cyp2aa1 cytochrome P450, family 2, subfamily AA, polypeptide 1, Danio rerio

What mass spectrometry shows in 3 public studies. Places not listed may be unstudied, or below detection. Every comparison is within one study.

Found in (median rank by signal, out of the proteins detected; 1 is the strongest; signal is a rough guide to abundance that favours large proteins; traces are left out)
* ventricle [no. 3100 of 5000 (1 study)]
* atrium [no. 3500 of 5300 (1 study)]
* larval trunk [no. 4100 of 6800 (1 study)]

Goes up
* zebrafish PAC2 embryonic cell line cultured cells; day 28 (late stationary phase) vs day 4 (early exponential phase): 1.5× (n=3)